Heat-stable proteome of Arabidopsis thaliana seeds 24 hours after imbibition [1-164 of 494]

Arabidopsis thaliana (Col-0) seeds were sown on moist paper over half-strength MS agar and stratified at 4 °C in the dark. They were then moved to light and 22 °C, and harvested 24 hours after imbibition, early in germination. Soluble proteins were boiled at 95 °C for 10 minutes, and only the proteins that stayed in solution were analysed. This step enriches for heat-stable and intrinsically disordered proteins such as late embryogenesis abundant (LEA) proteins.

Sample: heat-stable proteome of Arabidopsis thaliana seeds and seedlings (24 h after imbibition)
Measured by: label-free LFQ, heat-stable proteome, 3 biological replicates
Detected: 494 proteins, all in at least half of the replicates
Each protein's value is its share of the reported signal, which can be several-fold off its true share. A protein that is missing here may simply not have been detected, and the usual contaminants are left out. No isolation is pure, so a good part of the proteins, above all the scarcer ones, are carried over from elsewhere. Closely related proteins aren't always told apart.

CRC (12S seed storage protein CRC): 14%; CRA1 (12S seed storage protein CRA1): 13%; PAP85 (Vicilin-like seed storage protein At3g22640): 5.1%; CRB (12S seed storage protein CRB): 4.2%; LEA29 (Late embryogenesis abundant protein 29): 3.6%; ATTI7 (Defensin-like protein 192): 2.9%; AT2S2 (2S seed storage protein 2): 2.8%; At3g53040 (Late embryogenesis abundant protein At3g53040): 2.2%; At2g42560 (late embryogenesis abundant domain-containing protein / LEA domain-containing protein): 2.1%; At3g17520 (Late embryogenesis abundant protein (LEA) family protein): 1.8%; At1g54860 (Glycoprotein membrane precursor GPI-anchored): 1.6%.
AT2S1 (2S seed storage protein 1): 1.4%; AT5G37780.1 (calmodulin 1): 1.4%; MSD2 (Superoxide dismutase [Mn] 2, mitochondrial): 1.4%; CPN20 (20 kDa chaperonin, chloroplastic): 1.3%; PER1 (1-Cys peroxiredoxin PER1): 1.1%; CYS6 (Cysteine proteinase inhibitor 6): 1%; AT2S4 (2S seed storage protein 4): 0.98%; HSP17.4A (17.4 kDa class I heat shock protein): 0.89%; PDF1.1 (Defensin-like protein 13): 0.87%; GLB1 (Nitrogen regulatory protein P-II homolog): 0.85%; LTPG31 (Non-specific lipid transfer protein GPI-anchored 31): 0.83%.
LEA (Probable dehydrin LEA): 0.8%; PDIL1-1 (Protein disulfide isomerase-like 1-1): 0.79%; At3g02480 (Late embryogenesis abundant protein (LEA) family protein): 0.75%; ECP63 (Late embryogenesis abundant protein ECP63): 0.74%; LTI65 (Low-temperature-induced 65 kDa protein): 0.73%; LEA7 (Late embryogenesis abundant protein 7): 0.71%; ATS3 (Embryo-specific protein ATS3): 0.71%; At2g28490 (Vicilin-like seed storage protein At2g28490): 0.67%; RUB2/RUB1 (Ubiquitin-NEDD8-like protein RUB2): 0.57%; AT2S3 (2S seed storage protein 3): 0.55%; ELF5A-2 (Eukaryotic translation initiation factor 5A-2): 0.53%.
RPP2A (Large ribosomal subunit protein P2z): 0.49%; HSP70-6 (Heat shock 70 kDa protein 6, chloroplastic): 0.48%; At4g21020 (Late embryogenesis abundant protein (LEA) family protein): 0.46%; CP29B (RNA-binding protein CP29B, chloroplastic): 0.39%; EM6 (Em-like protein GEA6): 0.38%; HSP17.7 (17.7 kDa class II heat shock protein): 0.34%; P23-1 (Co-chaperone protein p23-1): 0.34%; At5g38170 (Bifunctional inhibitor/lipid-transfer protein/seed storage 2S albumin superfamily protein): 0.33%; LTPG1 (Non-specific lipid transfer protein GPI-anchored 1): 0.32%; CSD2 (Superoxide dismutase [Cu-Zn] 2, chloroplastic): 0.32%; AT5G44310 (Late embryogenesis abundant protein (LEA) family protein): 0.31%.
CPN10 (10 kDa chaperonin, mitochondrial): 0.31%; CSD1 (Superoxide dismutase [Cu-Zn] 1): 0.31%; At2g21820 (unknown protein): 0.29%; RANBP1A (Ran-binding protein 1 homolog a): 0.28%; MBD10 (Methyl-CpG-binding domain-containing protein 10): 0.27%; RPP2B (Large ribosomal subunit protein P2y): 0.27%; PRXIIE (Peroxiredoxin-2E, chloroplastic): 0.27%; At1g73230 (Nascent polypeptide-associated complex subunit beta): 0.26%; LTP2 (Non-specific lipid-transfer protein 2): 0.26%; At3g12390 (Nascent polypeptide-associated complex subunit alpha-like protein 1): 0.25%; RBG2 (Glycine-rich RNA-binding protein 2, mitochondrial): 0.25%.
ChlADR1 (NADPH-dependent aldehyde reductase 1, chloroplastic): 0.24%; At4g30880 (Bifunctional inhibitor/lipid-transfer protein/seed storage 2S albumin superfamily protein): 0.24%; COR47 (Dehydrin COR47): 0.23%; CRD (12S seed storage protein CRD): 0.23%; RGGC (RGG repeats nuclear RNA binding protein C): 0.22%; RPS12C (Small ribosomal subunit protein eS12y): 0.22%; CPN60B1 (Chaperonin 60 subunit beta 1, chloroplastic): 0.22%; RIDA (Reactive Intermediate Deaminase A, chloroplastic): 0.21%; CRT1 (Calreticulin-1): 0.21%; CML27 (Probable calcium-binding protein CML27): 0.2%; GRXC2 (Glutaredoxin-C2): 0.2%.
SESA5 (2S seed storage protein 5): 0.2%; At5g19510 (Elongation factor 1-beta 2): 0.19%; CCaP1 (Cytosolic calcium-binding protein 1): 0.19%; GRXC1 (Glutaredoxin-C1): 0.19%; MP3 (Probable steroid-binding protein 3): 0.18%; At3g15280 (unknown protein): 0.18%; PRXIIB (Peroxiredoxin-2B): 0.17%; PDIL1-2 (Protein disulfide isomerase-like 1-2): 0.17%; At4g23680 (Polyketide cyclase/dehydrase and lipid transport superfamily protein): 0.17%; At4g25580 (CAP160 protein): 0.15%; At3g05900 (neurofilament protein-related): 0.15%.
FBA8 (Fructose-bisphosphate aldolase 8, cytosolic): 0.15%; AKR2A (Ankyrin repeat domain-containing protein 2A): 0.15%; BPA1 (Binding partner of ACD11 1): 0.15%; CYP18-3 (Peptidyl-prolyl cis-trans isomerase CYP18-3): 0.14%; SCP2 (Sterol carrier protein 2): 0.14%; NAI2 (TSA1-like protein): 0.14%; HSP70-1 (Heat shock 70 kDa protein 1): 0.14%; ACT7/ACT4/ACT12/… (Actin-7): 0.13%; At5g38160 (Bifunctional inhibitor/lipid-transfer protein/seed storage 2S albumin superfamily protein): 0.13%; RPL12C/RPL12A (Large ribosomal subunit protein bL12cx): 0.13%; CML13 (Probable calcium-binding protein CML13): 0.13%.
RPS30A (Small ribosomal subunit protein eS30z/eS30y/eS30x): 0.12%; SMP1 (SEED MATURATION PROTEIN 1): 0.12%; APA1 (Aspartic proteinase A1): 0.12%; BTF3 (Basic transcription factor 3): 0.12%; TRX3 (Thioredoxin H3): 0.12%; OBAP2A (Oil body-associated protein 2A): 0.12%; RRF (Ribosome-recycling factor, chloroplastic): 0.12%; At5g39570 (Uncharacterized protein At5g39570): 0.12%; PETs (Polyprotein of EF-Ts, chloroplastic): 0.11%; At2g44310 (Calcium-binding EF-hand family protein): 0.11%; RBG8 (Glycine-rich RNA-binding protein 8): 0.11%.
At4g22670 (FAM10 family protein At4g22670): 0.11%; PBP1 (PYK10-binding protein 1): 0.11%; GAPC2 (Glyceraldehyde-3-phosphate dehydrogenase GAPC2, cytosolic): 0.11%; At4g10480 (Nascent polypeptide-associated complex subunit alpha-like protein 4): 0.11%; LEA46 (Late embryogenesis abundant protein 46): 0.11%; EM1 (Em-like protein GEA1): 0.11%; RAB28 (Late embryogenesis abundant protein 31): 0.11%; RPS12A (Small ribosomal subunit protein eS12z): 0.11%; ECP31 (Late embryogenesis abundant protein 32): 0.1%; CAM6/CAM7 (Calmodulin-6): 0.1%; EIF4B3 (Eukaryotic translation initiation factor 4B3): 0.1%.
CP31A (31 kDa ribonucleoprotein, chloroplastic): 0.098%; ELF5A-3 (Eukaryotic translation initiation factor 5A-3): 0.098%; FLA1 (Fasciclin-like arabinogalactan protein 1): 0.097%; PCK1 (Phosphoenolpyruvate carboxykinase (ATP) 1): 0.092%; AT5G55410 (Bifunctional inhibitor/lipid-transfer protein/seed storage 2S albumin superfamily protein): 0.092%; ACP1 (Acyl carrier protein 1, chloroplastic): 0.091%; At1g71950 (Proteinase inhibitor, propeptide): 0.09%; At5g02240 (Uncharacterized protein At5g02240): 0.089%; PRXIIF (Peroxiredoxin-2F, mitochondrial): 0.089%; At1g30230 (Elongation factor 1-delta 1): 0.088%; ACP4 (Acyl carrier protein 4, chloroplastic): 0.087%.
RAD23C (Ubiquitin receptor RAD23c): 0.087%; At1g16730 (unknown protein 6): 0.087%; GDH2 (Glycine cleavage system H protein 2, mitochondrial): 0.086%; CP12-1 (Calvin cycle protein CP12-1, chloroplastic): 0.086%; GPX6 (Probable phospholipid hydroperoxide glutathione peroxidase 6, mitochondrial): 0.084%; HSP70-10 (Heat shock 70 kDa protein 10, mitochondrial): 0.082%; At1g03680 (Thioredoxin M1, chloroplastic): 0.081%; JAL36 (Jacalin-related lectin 36): 0.08%; AT1G14940 (Polyketide cyclase/dehydrase and lipid transport superfamily protein): 0.08%; RBG7 (Glycine-rich RNA-binding protein 7): 0.079%; AT5G17710.1 (Co-chaperone GrpE family protein): 0.079%.
RANBP1B (Ran-binding protein 1 homolog b): 0.079%; HSP70-15/HSP70-14 (Heat shock 70 kDa protein 15): 0.078%; VHA-G1 (V-type proton ATPase subunit G1): 0.078%; TOC159 (Translocase of chloroplast 159, chloroplastic): 0.078%; ADK1 (Adenylate kinase 4): 0.077%; ENODL2 (Early nodulin-like protein 2): 0.076%; HOP2 (Hsp70-Hsp90 organizing protein 2): 0.076%; CP33 (RNA-binding protein CP33, chloroplastic): 0.076%; At1g14950 (Polyketide cyclase/dehydrase and lipid transport superfamily protein): 0.076%; PSRP2 (Small ribosomal subunit protein cS22): 0.075%; DSK2B (Ubiquitin domain-containing protein DSK2b): 0.075%.
LTP8 (Non-specific lipid-transfer protein 8): 0.072%; At1g23100 (GroES-like family protein): 0.071%; XERO1 (Dehydrin Xero 1): 0.071%; OBAP1A (Oil body-associated protein 1A): 0.07%; AT2G23110 (Late embryogenesis abundant protein, group 6): 0.069%; CTIMC (Triosephosphate isomerase, cytosolic): 0.069%; AT3G10020 (unknown protein): 0.068%; RAD23D (Ubiquitin receptor RAD23d): 0.068%; Mge2 (GrpE protein homolog 2, mitochondrial): 0.067%; FKBP62 (Peptidyl-prolyl cis-trans isomerase FKBP62): 0.067%; WPP2 (WPP domain-containing protein 2): 0.067%.
AT1G16850.1 (unknown protein): 0.065%; PIN1 (Peptidyl-prolyl cis-trans isomerase Pin1): 0.065%; ENODL15 (Early nodulin-like protein 15): 0.064%; RPL36C (Large ribosomal subunit protein eL36x): 0.064%; CPN60A1 (Chaperonin 60 subunit alpha 1, chloroplastic): 0.064%; AT5G64130 (cAMP-regulated phosphoprotein 19-related protein): 0.064%; At5g13850 (Nascent polypeptide-associated complex subunit alpha-like protein 3): 0.063%; AT1G69510 (cAMP-regulated phosphoprotein 19-related protein): 0.062%; At4g37300 (maternal effect embryo arrest 59): 0.062%; CHLI1 (Magnesium-chelatase subunit ChlI-1, chloroplastic): 0.062%.

Cruciferin storage proteins and LEA proteins from the dry seed still rank highest at this stage. Chaperones such as the chloroplast co-chaperonin CPN20, small heat shock proteins, HSP70-6 and co-chaperone p23-1 also appear among the more abundant entries.